**VC_0914 (Multidrug resistance protein, putative), Vibrio cholerae**

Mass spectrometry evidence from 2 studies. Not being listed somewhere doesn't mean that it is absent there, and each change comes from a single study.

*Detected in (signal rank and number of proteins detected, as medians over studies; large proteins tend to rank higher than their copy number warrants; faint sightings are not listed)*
• cultured cells — #720 of 2200 (1 study)

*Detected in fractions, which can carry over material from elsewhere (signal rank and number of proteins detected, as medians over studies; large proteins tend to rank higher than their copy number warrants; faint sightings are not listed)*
• cultured cells, membranes — #360 of 1700 (1 study)

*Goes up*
• luxO and hapR double knockout vs luxO knockout [Vibrio cholerae cells]: 1.3x (n=4)

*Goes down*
• luxO knockout vs wild type [Vibrio cholerae cells]: 1.3x (n=4)